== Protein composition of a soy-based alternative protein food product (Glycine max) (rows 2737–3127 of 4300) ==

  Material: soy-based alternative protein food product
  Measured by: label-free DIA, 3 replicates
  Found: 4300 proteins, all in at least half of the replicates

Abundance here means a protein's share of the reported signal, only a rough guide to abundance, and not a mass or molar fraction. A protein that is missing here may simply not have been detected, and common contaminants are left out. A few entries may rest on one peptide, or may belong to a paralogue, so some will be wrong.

2737. KH type-2 domain-containing protein (LOC100795581)	4.8 ppm
2738. Protein YIF1B (A0A0R0F4W4)	4.8 ppm
2739. t-SNARE coiled-coil homology domain-containing protein (C6SZI2)	4.8 ppm
2740. NECAP PHear domain-containing protein (LOC100813301)	4.8 ppm
2741. Elongation factor Ts, mitochondrial (A0A0R0LHX3)	4.8 ppm
2742. Importin N-terminal domain-containing protein (LOC100795772)	4.8 ppm
2743. Proteasome subunit alpha type (LOC100807110)	4.8 ppm
2744. UDP-glucose 6-dehydrogenase (LOC100799142)	4.8 ppm
2745. SEC1 family transport protein SLY1 (LOC100818953)	4.8 ppm
2746. Association with the SNF1 complex (ASC) domain-containing protein (LOC100793165)	4.8 ppm
2747. Uncharacterized protein (I1MQS2)	4.8 ppm
2748. C2 domain-containing protein (I1LPS0)	4.8 ppm
2749. AP2/ERF domain-containing protein (A0A0R4J3F8)	4.8 ppm
2750. Thioesterase domain-containing protein (I1JXU2)	4.8 ppm
2751. CYTH domain-containing protein (I1LZU4)	4.7 ppm
2752. EF-hand domain-containing protein (LOC100808739)	4.7 ppm
2753. ENTH domain-containing protein (I1K3D9)	4.7 ppm
2754. N-acetyltransferase domain-containing protein (LOC100810038)	4.7 ppm
2755. Sulfurtransferase (LOC100798053)	4.7 ppm
2756. Coatomer subunit alpha (LOC100802600)	4.7 ppm
2757. Beta-galactosidase (LOC100820539)	4.7 ppm
2758. Mo25 family protein (LOC100817060)	4.7 ppm
2759. Uncharacterized protein (LOC100799725)	4.7 ppm
2760. PCI domain-containing protein (I1M0I7)	4.7 ppm
2761. DUF1421 domain-containing protein (A0A0R0HDH7)	4.7 ppm
2762. Protein kinase domain-containing protein (LOC100777578)	4.7 ppm
2763. Sucrose synthase (SS)	4.7 ppm
2764. Glycine-rich protein (LOC102669860)	4.7 ppm
2765. Uncharacterized protein (A0A0R0HFD5)	4.7 ppm
2766. E3 UFM1-protein ligase 1 homolog (I1LK85)	4.7 ppm
2767. Coiled-coil domain-containing protein 47 (LOC100810915)	4.7 ppm
2768. Beta-hexosaminidase (LOC100814818)	4.7 ppm
2769. Uncharacterized protein (LOC100811548)	4.7 ppm
2770. Glucose-6-phosphate isomerase (LOC100798134)	4.7 ppm
2771. Starch synthase, chloroplastic/amyloplastic (LOC100817424)	4.7 ppm
2772. Eukaryotic translation initiation factor 3 subunit C (LOC100779751)	4.7 ppm
2773. HECT-type E3 ubiquitin transferase (LOC100788161)	4.7 ppm
2774. uracil phosphoribosyltransferase (I1J6X4)	4.6 ppm
2775. La protein 1 (LOC100786016)	4.6 ppm
2776. SUI1 domain-containing protein (LOC100791423)	4.6 ppm
2777. Enhancer of mRNA-decapping protein 4 WD40 repeat region domain-containing protein (A0A0R0IW79)	4.6 ppm
2778. Phosphatase PP2A regulatory subunit A/Splicing factor 3B subunit 1-like HEAT repeat domain-containing protein (LOC100781098)	4.6 ppm
2779. Histone deacetylase domain-containing protein (HDA14)	4.6 ppm
2780. RRM domain-containing protein (I1K2P0)	4.6 ppm
2781. 3'(2'),5'-bisphosphate nucleotidase (I1K363)	4.6 ppm
2782. Methyltransferase (LOC548073)	4.6 ppm
2783. Ras-related protein RABD1-like (RAB7P)	4.6 ppm
2784. Uncharacterized protein (LOC100808986)	4.6 ppm
2785. UMP-CMP kinase (I1KJD9)	4.6 ppm
2786. (S)-ureidoglycine aminohydrolase cupin domain-containing protein (LOC100527331)	4.6 ppm
2787. 30S ribosomal protein S6 alpha, chloroplastic (C6SVA8)	4.6 ppm
2788. Cytosolic Fe-S cluster assembly factor NBP35 (I1M926)	4.6 ppm
2789. Uricase-2 isozyme 2 (O04104)	4.6 ppm
2790. glucan endo-1,3-beta-D-glucosidase (A0A0R0JEC7)	4.6 ppm
2791. DEK C-terminal domain-containing protein (A0A0R0EXM7)	4.6 ppm
2792. ER lumen protein-retaining receptor (I1K7J6)	4.6 ppm
2793. 40S ribosomal protein SA (LOC100805318)	4.6 ppm
2794. Transmembrane protein 147 (C6T008)	4.6 ppm
2795. Uncharacterized protein (LOC100792476)	4.6 ppm
2796. GMP synthase (glutamine-hydrolyzing) (LOC100812448)	4.6 ppm
2797. DNA/RNA-binding protein Alba-like domain-containing protein (C6TE19)	4.6 ppm
2798. SSD domain-containing protein (A0A0R0G729)	4.6 ppm
2799. COX VIIa-like protein (LOC100305574)	4.6 ppm
2800. ATP-dependent Clp protease proteolytic subunit (LOC100814084)	4.6 ppm
2801. ribulose-phosphate 3-epimerase (LOC100817791)	4.6 ppm
2802. Strictosidine synthase conserved region domain-containing protein (LOC100798788)	4.6 ppm
2803. HMA domain-containing protein (LOC100780373)	4.5 ppm
2804. Transcription factor Pur-alpha 1 (LOC100499955)	4.5 ppm
2805. Non-haem dioxygenase N-terminal domain-containing protein (K7KB10)	4.5 ppm
2806. 5'-deoxynucleotidase (I1JGU2)	4.5 ppm
2807. Exocyst subunit Exo70 family protein (A0A0R0GVV5)	4.5 ppm
2808. RRM domain-containing protein (K7KYT7)	4.5 ppm
2809. Histone deacetylase domain-containing protein (HDA18)	4.5 ppm
2810. RRM domain-containing protein (K7L0B0)	4.5 ppm
2811. Cyanobacterial aminoacyl-tRNA synthetase CAAD domain-containing protein (I1KI04)	4.5 ppm
2812. Delta(3)-Delta(2)-enoyl-CoA isomerase (LOC100819162)	4.5 ppm
2813. Thioredoxin domain-containing protein (C6SWI0)	4.5 ppm
2814. Protein LURP-one-related 15 (LOC100795989)	4.5 ppm
2815. Insulin-degrading enzyme-like 1, peroxisomal (LOC100804856)	4.5 ppm
2816. NAD(P)H-hydrate epimerase (A0A0R0K694)	4.5 ppm
2817. Choline kinase N-terminal domain-containing protein (LOC100804928)	4.5 ppm
2818. Serine aminopeptidase S33 domain-containing protein (I1LY02)	4.5 ppm
2819. Sphingosine-1-phosphate lyase (LOC100794395)	4.5 ppm
2820. Bifunctional inhibitor/plant lipid transfer protein/seed storage helical domain-containing protein (GLYMA_18G005800)	4.5 ppm
2821. Stress-response A/B barrel domain-containing protein (GLYMA_04G082200)	4.5 ppm
2822. ATP-dependent RNA helicase (LOC112999960)	4.5 ppm
2823. Amidophosphoribosyltransferase (LOC100797730)	4.5 ppm
2824. Nascent polypeptide-associated complex subunit beta (LOC100500678)	4.5 ppm
2825. 40S ribosomal protein S8 (LOC100527664)	4.5 ppm
2826. Exportin-1/Importin-beta-like domain-containing protein (I1JZU5)	4.5 ppm
2827. Ycf54-like protein (I1LM02)	4.4 ppm
2828. Ornithine cyclodeaminase (LOC100804363)	4.4 ppm
2829. UspA domain-containing protein (LOC100816212)	4.4 ppm
2830. RRM domain-containing protein (I1JS33)	4.4 ppm
2831. Pantothenate kinase 2 (A0A0R0GNK5)	4.4 ppm
2832. Amidohydrolase-related domain-containing protein (LOC100817481)	4.4 ppm
2833. protein-serine/threonine phosphatase (A0A0R0JCK2)	4.4 ppm
2834. ANK_REP_REGION domain-containing protein (I1J5X4)	4.4 ppm
2835. Transmembrane 9 superfamily member (I1K3B1)	4.4 ppm
2836. Anaerobic nitrite reductase Hb2 (HB2)	4.4 ppm
2837. Thioredoxin-like protein YLS8 (A0A0R0HNK2)	4.4 ppm
2838. Peptidase A1 domain-containing protein (GLYMA_06G093600)	4.4 ppm
2839. RING-type E3 ubiquitin transferase (LOC100799565)	4.4 ppm
2840. Tocopherol cyclase (GLYMA_04G082300)	4.4 ppm
2841. glutathione transferase (GSTU30)	4.4 ppm
2842. Uncharacterized protein (LOC100780174)	4.4 ppm
2843. NADH dehydrogenase [ubiquinone] 1 alpha subcomplex subunit 1 (A0A0R0FEN3)	4.4 ppm
2844. Nucleoprotein TPR/MLP1 domain-containing protein (A0A0R0G6D0)	4.4 ppm
2845. APH domain-containing protein (GLYMA_09G042000)	4.4 ppm
2846. 4a-hydroxytetrahydrobiopterin dehydratase (A0A0R0IKU4)	4.4 ppm
2847. DHHA1 domain-containing protein (LOC100779281)	4.4 ppm
2848. Rhodanese domain-containing protein (GLYMA_19G185200)	4.4 ppm
2849. W2 domain-containing protein (LOC100778073)	4.3 ppm
2850. V-type proton ATPase subunit a (WBb225L1.8)	4.3 ppm
2851. Coatomer subunit beta (LOC100802469)	4.3 ppm
2852. ATP-dependent Clp protease proteolytic subunit (LOC100782585)	4.3 ppm
2853. HR-like lesion-inducer (LOC100305592)	4.3 ppm
2854. Fe2OG dioxygenase domain-containing protein (LOC100807982)	4.3 ppm
2855. GPI-anchored protein (LOC100814074)	4.3 ppm
2856. Phosphotransferase (LOC100786385)	4.3 ppm
2857. C3H1-type domain-containing protein (I1L8Q7)	4.3 ppm
2858. ATP-dependent helicase/deoxyribonuclease subunit B (LOC100810722)	4.3 ppm
2859. VHS domain-containing protein (A0A0R0IPX7)	4.3 ppm
2860. aspartate carbamoyltransferase (LOC100815285)	4.3 ppm
2861. FHA domain-containing protein (LOC100808269)	4.3 ppm
2862. Eukaryotic translation initiation factor 2A (I1JEZ2)	4.3 ppm
2863. Aminotransferase class I/classII domain-containing protein (I1K4M0)	4.3 ppm
2864. GOLD domain-containing protein (A0A0R0EHI9)	4.3 ppm
2865. PDZ domain-containing protein (LOC100806392)	4.3 ppm
2866. 7,8-dihydroneopterin aldolase (LOC100527653)	4.3 ppm
2867. Uncharacterized protein (LOC100801050)	4.3 ppm
2868. Bet v I/Major latex protein domain-containing protein (LOC100814569)	4.3 ppm
2869. Desiccation protectant protein Lea14 homolog (P46519)	4.3 ppm
2870. GMP synthase (glutamine-hydrolyzing) (LOC100794993)	4.3 ppm
2871. Cytochrome P450 (GLYMA_03G226800)	4.3 ppm
2872. Methionine aminopeptidase 2 (LOC100798151)	4.3 ppm
2873. Uncharacterized protein (LOC100777293)	4.3 ppm
2874. RING-type domain-containing protein (LOC100797586)	4.3 ppm
2875. Protein SRC2 (SRC2)	4.3 ppm
2876. Trafficking protein particle complex subunit (C6TMZ5)	4.3 ppm
2877. Glycosyltransferase (C6ZJZ1)	4.3 ppm
2878. Pyruvate dehydrogenase E1 component subunit alpha (GLYMA_16G018300)	4.2 ppm
2879. SET domain-containing protein (A0A0R0IR75)	4.2 ppm
2880. Ras-related protein RABH1b (A0A0R4J4A9)	4.2 ppm
2881. beta-galactosidase (LOC100777287)	4.2 ppm
2882. 3-hydroxyisobutyrate dehydrogenase (LOC100814043)	4.2 ppm
2883. Aldehyde dehydrogenase domain-containing protein (ALDH2B4)	4.2 ppm
2884. PLATZ transcription factor family protein (A0A0R0IB32)	4.2 ppm
2885. Peptidase M20 dimerisation domain-containing protein (LOC100788267)	4.2 ppm
2886. Plasma membrane ATPase (GLYMA_13G065400)	4.2 ppm
2887. peroxidase (A0A0R0J8L1)	4.2 ppm
2888. Chilling-induced protein (SCHI)	4.2 ppm
2889. Electron transfer flavoprotein subunit beta (LOC100790069)	4.2 ppm
2890. Glucose-6-phosphate 1-dehydrogenase (LOC100806107)	4.2 ppm
2891. Peroxisome biogenesis protein 22 (A0A0R0H390)	4.2 ppm
2892. Ferredoxin-like protein (I1JU13)	4.2 ppm
2893. Polyadenylate-binding protein (LOC100778879)	4.2 ppm
2894. 5-formyltetrahydrofolate cyclo-ligase (LOC100527426)	4.2 ppm
2895. Protein RETICULATA-RELATED 4, chloroplastic (LOC100811998)	4.2 ppm
2896. BIG2 domain-containing protein (LOC100778001)	4.2 ppm
2897. Polyadenylate-binding protein (LOC100784442)	4.2 ppm
2898. Arf-GAP domain-containing protein (K7L0I1)	4.2 ppm
2899. Subtilisin-like protease (LOC100796255)	4.2 ppm
2900. ABC transporter domain-containing protein (LOC100787814)	4.2 ppm
2901. Serine hydroxymethyltransferase (A0A0R4J2Q8)	4.2 ppm
2902. HMG box domain-containing protein (A0A0R0KFD0)	4.2 ppm
2903. Protein TIC 22, chloroplastic (I1JTI7)	4.2 ppm
2904. RRM domain-containing protein (A0A0R0ENJ6)	4.1 ppm
2905. Damage-control phosphatase ARMT1-like metal-binding domain-containing protein (LOC100804454)	4.1 ppm
2906. Uncharacterized protein (LOC100804855)	4.1 ppm
2907. Uncharacterized protein (LOC100791948)	4.1 ppm
2908. Long-chain-fatty-acid--CoA ligase (LOC100301904)	4.1 ppm
2909. BED-type domain-containing protein (K7M034)	4.1 ppm
2910. AMP-dependent synthetase/ligase domain-containing protein (LOC100778889)	4.1 ppm
2911. Copper transport protein (LOC100815028)	4.1 ppm
2912. Glutamate dehydrogenase (GDH2)	4.1 ppm
2913. Ribosomal protein L19 (LOC100527501)	4.1 ppm
2914. Small ribosomal subunit protein uS2c (rps2)	4.1 ppm
2915. Uncharacterized protein (GLYMA_16G050000)	4.1 ppm
2916. WD_REPEATS_REGION domain-containing protein (I1K1C9)	4.1 ppm
2917. Uncharacterized protein (LOC100810495)	4.1 ppm
2918. CAP-Gly domain-containing protein (GLYMA_09G021200)	4.1 ppm
2919. Uncharacterized protein (GLYMA_14G030300)	4.1 ppm
2920. RRM domain-containing protein (I1K956)	4.1 ppm
2921. RING-type domain-containing protein (C6T770)	4.1 ppm
2922. BZIP domain-containing protein (I1L9C8)	4.1 ppm
2923. isocitrate lyase (LOC100806389)	4.1 ppm
2924. galactinol--sucrose galactosyltransferase (A0A0R0JIM9)	4.1 ppm
2925. Ultraviolet-B receptor UVR8 (I1JXY7)	4.1 ppm
2926. BAG domain-containing protein (LOC100798286)	4.1 ppm
2927. Dynamin-type G domain-containing protein (LOC100819043)	4.1 ppm
2928. Dihydrolipoamide acetyltransferase component of pyruvate dehydrogenase complex (LOC100778785)	4.1 ppm
2929. MSP domain-containing protein (I1JKU5)	4.1 ppm
2930. Rhodanese domain-containing protein (LOC100819651)	4.1 ppm
2931. Uncharacterized protein (LOC100778962)	4 ppm
2932. Mitochondrial glycoprotein (LOC100809454)	4 ppm
2933. 4-(cytidine 5'-diphospho)-2-C-methyl-D-erythritol kinase (LOC100779074)	4 ppm
2934. Uncharacterized protein (I1KUB5)	4 ppm
2935. Beta-galactosidase (LOC100815037)	4 ppm
2936. Nicotinate N-methyltransferase 1 (NANMT1)	4 ppm
2937. Ribosomal protein S7 domain-containing protein (LOC100305898)	4 ppm
2938. phosphoribosylformylglycinamidine synthase (LOC100818572)	4 ppm
2939. Tetratricopeptide repeat protein 38 (LOC100789977)	4 ppm
2940. Pectate_lyase_3 domain-containing protein (I1MKT0)	4 ppm
2941. Delta-1-pyrroline-5-carboxylate synthase (ALDH18B4)	4 ppm
2942. STI1 domain-containing protein (LOC100780296)	4 ppm
2943. LEA_2 domain-containing protein (I1JTX2)	4 ppm
2944. NADP-dependent oxidoreductase domain-containing protein (LOC100781137)	4 ppm
2945. Pyruvate dehydrogenase E1 component subunit alpha (LOC100816737)	4 ppm
2946. Protein TPLATE (I1MLL7)	3.9 ppm
2947. Small nuclear ribonucleoprotein Sm D1 (LOC100778485)	3.9 ppm
2948. HD/PDEase domain-containing protein (C6T179)	3.9 ppm
2949. TRASH domain-containing protein (C6SVV1)	3.9 ppm
2950. Pectinesterase (LOC100795636)	3.9 ppm
2951. DAO domain-containing protein (A0A0R0L3E1)	3.9 ppm
2952. AMP-binding domain-containing protein (LOC100810130)	3.9 ppm
2953. Cysteine proteinase (I1M8Q5)	3.9 ppm
2954. Calcium-dependent protein kinase (LOC100812843)	3.9 ppm
2955. Semialdehyde dehydrogenase NAD-binding domain-containing protein (LOC100788347)	3.9 ppm
2956. eRF1 domain-containing protein (I1JD21)	3.9 ppm
2957. DUF7906 domain-containing protein (GLYMA_01G000900)	3.9 ppm
2958. AB hydrolase-1 domain-containing protein (LOC100789212)	3.9 ppm
2959. dolichyl-diphosphooligosaccharide--protein glycotransferase (I1J4K6)	3.9 ppm
2960. Cysteine proteinase inhibitor (LOC100803955)	3.9 ppm
2961. Uncharacterized protein (A0A0R0JXC2)	3.9 ppm
2962. PSP proline-rich domain-containing protein (LOC100815606)	3.9 ppm
2963. glucose-6-phosphate 1-epimerase (LOC100797902)	3.9 ppm
2964. IST1-like protein (I1JD91)	3.9 ppm
2965. Thioredoxin domain-containing protein (LOC100796355)	3.9 ppm
2966. Protein RER1 (C6SWC6)	3.9 ppm
2967. Peptidase M20 dimerisation domain-containing protein (LOC100792044)	3.9 ppm
2968. RRM domain-containing protein (A0A0R4J3E9)	3.9 ppm
2969. MPN domain-containing protein (A0A0R0FU79)	3.9 ppm
2970. 4-coumarate--CoA ligase (LOC100811344)	3.9 ppm
2971. Uncharacterized protein (LOC100306640)	3.9 ppm
2972. Nucleolar protein 10 (LOC100306376)	3.8 ppm
2973. Translation machinery-associated protein 22 (I1L1H6)	3.8 ppm
2974. NAD(P)-binding domain-containing protein (A0A0R0HFZ0)	3.8 ppm
2975. Uncharacterized protein (I1LJW4)	3.8 ppm
2976. Signal peptidase complex subunit 1 (LOC100797100)	3.8 ppm
2977. Peroxisomal biogenesis factor 11 family protein (LOC100301880)	3.8 ppm
2978. RRM domain-containing protein (I1JCC9)	3.8 ppm
2979. Glutathione peroxidase (GLYMA_19G154100)	3.8 ppm
2980. Enoyl reductase (ER) domain-containing protein (LOC100809071)	3.8 ppm
2981. Inactive zinc metalloprotease alpha (LOC100794691)	3.8 ppm
2982. Vesicle-fusing ATPase (I1LKT2)	3.8 ppm
2983. Xanthine dehydrogenase (GLYMA_15G034000)	3.8 ppm
2984. cysteine--tRNA ligase (LOC100777447)	3.8 ppm
2985. Stem 31 kDa glycoprotein (VSP25/VSPA)	3.8 ppm
2986. RRM domain-containing protein (LOC100783742)	3.8 ppm
2987. Protein kinase domain-containing protein (K7MCM1)	3.8 ppm
2988. Zinc finger CHCC-type domain-containing protein (A0A0R0GZZ6)	3.8 ppm
2989. Germin-like protein (GER10)	3.8 ppm
2990. Mannose-P-dolichol utilization defect 1 protein homolog (A0A0R0GML1)	3.8 ppm
2991. C2H2-type domain-containing protein (HDT2)	3.8 ppm
2992. Uncharacterized protein (I1KNT4)	3.8 ppm
2993. Uncharacterized protein (GLYMA_15G152600)	3.7 ppm
2994. Uncharacterized protein (A0A0R0L1G2)	3.7 ppm
2995. Bifunctional inhibitor/plant lipid transfer protein/seed storage helical domain-containing protein (I1LFL1)	3.7 ppm
2996. Maternal effect embryo arrest 59 (LOC100811254)	3.7 ppm
2997. LRRNT_2 domain-containing protein (GLYMA_09G188600)	3.7 ppm
2998. U6 snRNA-associated Sm-like protein LSm4 (A0A0R4J2Q5)	3.7 ppm
2999. AIG1-type G domain-containing protein (LOC100777600)	3.7 ppm
3000. 4-alpha-glucanotransferase (LOC100795007)	3.7 ppm
3001. Leucine rich repeat protein (C6ZRY8)	3.7 ppm
3002. RRM domain-containing protein (LOC100794097)	3.7 ppm
3003. Peptidase A1 domain-containing protein (LOC100775446)	3.7 ppm
3004. procollagen-proline 4-dioxygenase (LOC100783075)	3.7 ppm
3005. Ketoreductase domain-containing protein (LOC100789660)	3.7 ppm
3006. PP2A regulatory subunit TAP46 (I1JYQ8)	3.7 ppm
3007. RmlD-like substrate binding domain-containing protein (LOC100781643)	3.7 ppm
3008. Anthranilate phosphoribosyltransferase (LOC100800526)	3.7 ppm
3009. SLH domain-containing protein (A0A0R0I842)	3.7 ppm
3010. Succinate dehydrogenase [ubiquinone] iron-sulfur subunit, mitochondrial (GLYMA_16G066200)	3.7 ppm
3011. Bifunctional inhibitor/plant lipid transfer protein/seed storage helical domain-containing protein (LOC102665323)	3.7 ppm
3012. GH18 domain-containing protein (I1JRZ3)	3.7 ppm
3013. DUF3456 domain-containing protein (LOC100781382)	3.7 ppm
3014. Acyl carrier protein (LOC100306438)	3.7 ppm
3015. Uncharacterized protein (LOC100799271)	3.7 ppm
3016. Secondary thiamine-phosphate synthase enzyme (A0A0R0G1M5)	3.7 ppm
3017. Geranylgeranyl transferase type-2 subunit alpha (LOC100807900)	3.7 ppm
3018. DPPIV_N domain-containing protein (A0A0R0J475)	3.7 ppm
3019. RRM domain-containing protein (A0A0R0G0B2)	3.7 ppm
3020. indole-3-glycerol-phosphate synthase (LOC100788172)	3.7 ppm
3021. Dynamin-related protein 12A (Q39821)	3.6 ppm
3022. Molybdopterin biosynthesis protein CNX1 (GLYMA_02G272700)	3.6 ppm
3023. Fiber protein Fb11 (LOC100785256)	3.6 ppm
3024. THH1/TOM1/TOM3 domain-containing protein (A0A0R0IIC1)	3.6 ppm
3025. NAD-dependent epimerase/dehydratase domain-containing protein (A0A0R0KNW9)	3.6 ppm
3026. Isochorismatase-like domain-containing protein (LOC100814228)	3.6 ppm
3027. Clp R domain-containing protein (LOC100786069)	3.6 ppm
3028. Phytocyanin domain-containing protein (A0A0R0HNS2)	3.6 ppm
3029. Fe2OG dioxygenase domain-containing protein (LOC100818482)	3.6 ppm
3030. Transmembrane protein (I1MHY4)	3.6 ppm
3031. mRNA-decapping enzyme-like protein (C6T9S3)	3.6 ppm
3032. Mitochondrial pyruvate carrier (I1KZY3)	3.6 ppm
3033. Sugar phosphate transporter domain-containing protein (GLYMA_07G258600)	3.6 ppm
3034. fructose-bisphosphatase (A0A0R0J4T8)	3.6 ppm
3035. Uncharacterized protein (LOC100781922)	3.6 ppm
3036. ATP-dependent 6-phosphofructokinase (LOC100795344)	3.6 ppm
3037. Dirigent protein (LOC100305483)	3.6 ppm
3038. Lysine--tRNA ligase (LOC100809106)	3.6 ppm
3039. ABC transporter domain-containing protein (LOC100809491)	3.6 ppm
3040. non-specific serine/threonine protein kinase (A0A0R4J2R6)	3.6 ppm
3041. CIA30 domain-containing protein (A0A0R0K2Y6)	3.6 ppm
3042. PAM2 domain-containing protein (LOC100306185)	3.6 ppm
3043. Uncharacterized protein (LOC100801580)	3.6 ppm
3044. ADP-ribosylation factor 1 (GLYMA_13G094000)	3.6 ppm
3045. Cytidyltransferase-like domain-containing protein (I1NFP1)	3.6 ppm
3046. DEAD-box ATP-dependent RNA helicase 56 (LOC100799082)	3.6 ppm
3047. glutamate--tRNA ligase (I1JME7)	3.6 ppm
3048. Transmembrane 9 superfamily member (I1JU62)	3.6 ppm
3049. Nucleoside diphosphate kinase (LOC100500478)	3.6 ppm
3050. Citrate synthase (LOC100499624)	3.5 ppm
3051. J domain-containing protein (LOC100809969)	3.5 ppm
3052. Glycylpeptide N-tetradecanoyltransferase (LOC100817419)	3.5 ppm
3053. Signal recognition particle 9 kDa protein (A0A0R0KX82)	3.5 ppm
3054. Mitogen-activated protein kinase (MPK4A)	3.5 ppm
3055. Rubisco accumulation factor 1, chloroplastic (LOC100793519)	3.5 ppm
3056. Glucosamine 6-phosphate N-acetyltransferase (LOC100499668)	3.5 ppm
3057. MPBQ/MBSQ family SAM-binding methyltransferase profile domain-containing protein (C6TGX5)	3.5 ppm
3058. Outer envelope pore protein 21, chloroplastic (LOC100527917)	3.5 ppm
3059. Protein phosphatase 1 regulatory subunit pprA (A0A0R4J3Q4)	3.5 ppm
3060. phosphoribosylaminoimidazolesuccinocarboxamide synthase (LOC100805369)	3.5 ppm
3061. Delta-aminolevulinic acid dehydratase (HEMB)	3.5 ppm
3062. AIG1-type G domain-containing protein (LOC100807107)	3.5 ppm
3063. Methionine aminopeptidase (I1J7T4)	3.5 ppm
3064. K Homology domain-containing protein (A0A368UGX7)	3.5 ppm
3065. Ketose-bisphosphate aldolase class-II family protein (LOC100779987)	3.5 ppm
3066. Auxin transport protein BIG (LOC100776325)	3.5 ppm
3067. LRRNT_2 domain-containing protein (GLYMA_07G088300)	3.5 ppm
3068. RRM domain-containing protein (LOC100779340)	3.5 ppm
3069. MI domain-containing protein (K7K2V9)	3.5 ppm
3070. Small nuclear ribonucleoprotein Sm D3 (C6SWW8)	3.5 ppm
3071. GTP cyclohydrolase II (A0A0R0GI97)	3.5 ppm
3072. Uncharacterized protein (I1KB28)	3.5 ppm
3073. GYF domain-containing protein (LOC100810477)	3.5 ppm
3074. Mitochondrial-processing peptidase subunit beta (LOC100800696)	3.5 ppm
3075. Hsp70-Hsp90 organizing protein 1 (HOP1)	3.5 ppm
3076. Cytochrome f (petA)	3.5 ppm
3077. Uncharacterized protein (GLYMA_05G010400)	3.5 ppm
3078. Glycoside hydrolase 123 C-terminal domain-containing protein (A0A0R0JBC9)	3.5 ppm
3079. Ribosomal protein L30 ferredoxin-like fold domain-containing protein (LOC100306213)	3.5 ppm
3080. Nucleotidyl transferase domain-containing protein (A0A0R0EJ71)	3.5 ppm
3081. K Homology domain-containing protein (I1LWL4)	3.5 ppm
3082. Peptide-N4-(N-acetyl-beta-glucosaminyl)asparagine amidase A (LOC100801465)	3.4 ppm
3083. ER lumen protein-retaining receptor (I1LIQ1)	3.4 ppm
3084. Nodal modulator 1 (LOC100815384)	3.4 ppm
3085. Protein RETICULATA-RELATED 4, chloroplastic-like (LOC100808020)	3.4 ppm
3086. AMMECR1 domain-containing protein (I1LAH8)	3.4 ppm
3087. Probable 6-phosphogluconolactonase (I1J630)	3.4 ppm
3088. Band 7 domain-containing protein (LOC100776545)	3.4 ppm
3089. Heme-binding protein 2 (LOC100306073)	3.4 ppm
3090. alpha-amylase (LOC100788193)	3.4 ppm
3091. 3-deoxy-manno-octulosonate cytidylyltransferase (I1LT34)	3.4 ppm
3092. Eukaryotic translation initiation factor 3 subunit M (LOC100786194)	3.4 ppm
3093. ABC transporter domain-containing protein (A0A0R4J3Q3)	3.4 ppm
3094. Peptidase_M16 domain-containing protein (LOC100797049)	3.4 ppm
3095. Acyl-CoA dehydrogenase (LOC100788184)	3.4 ppm
3096. BRO1 domain-containing protein (LOC100802927)	3.4 ppm
3097. Phytocyanin domain-containing protein (LOC100499869)	3.4 ppm
3098. Protein kinase domain-containing protein (LOC100804210)	3.4 ppm
3099. Coatomer subunit zeta (I1KUS0)	3.4 ppm
3100. LIM zinc-binding domain-containing protein (C6SWD0)	3.4 ppm
3101. protein-serine/threonine phosphatase (GLYMA_20G241100)	3.4 ppm
3102. Coenzyme Q-binding protein COQ10 START domain-containing protein (GLYMA_06G040100)	3.4 ppm
3103. Uncharacterized protein (A0A0R4J5L7)	3.4 ppm
3104. Uncharacterized protein (GLYMA_19G030800)	3.4 ppm
3105. Ubiquitin-like domain-containing protein (K7MP42)	3.4 ppm
3106. glucan endo-1,3-beta-D-glucosidase (LOC100779131)	3.4 ppm
3107. RRM domain-containing protein (LOC100775883)	3.4 ppm
3108. Eukaryotic translation initiation factor 5B (LOC100814875)	3.4 ppm
3109. Geranylgeranyl pyrophosphate synthase (LOC100788186)	3.4 ppm
3110. DUF7792 domain-containing protein (LOC100813824)	3.4 ppm
3111. 4-coumarate--CoA ligase (LOC100779306)	3.4 ppm
3112. (S)-ureidoglycine aminohydrolase cupin domain-containing protein (C6SYR7)	3.4 ppm
3113. Amidase domain-containing protein (I1K564)	3.4 ppm
3114. AB hydrolase-1 domain-containing protein (A0A0R0HCP4)	3.4 ppm
3115. Uncharacterized protein (LOC100305769)	3.4 ppm
3116. Aldehyde dehydrogenase (ALDH3I1)	3.4 ppm
3117. Leucine carboxyl methyltransferase 1 homolog (A0A0R0F460)	3.4 ppm
3118. Alpha-mannosidase (I1N5Z3)	3.4 ppm
3119. NAD-dependent epimerase/dehydratase domain-containing protein (LOC100780764)	3.4 ppm
3120. HTH OST-type domain-containing protein (I1JDZ7)	3.3 ppm
3121. Triosephosphate isomerase (LOC100798459)	3.3 ppm
3122. methionine S-methyltransferase (I1LT87)	3.3 ppm
3123. Glucose-6-phosphate isomerase (GLYMA_06G032500)	3.3 ppm
3124. Thioredoxin reductase (I1J8A4)	3.3 ppm
3125. IspG TIM-barrel domain-containing protein (I1LTI8)	3.3 ppm
3126. Coatomer subunit delta (LOC100785260)	3.3 ppm
3127. C2 domain-containing protein (I1JKI9)	3.3 ppm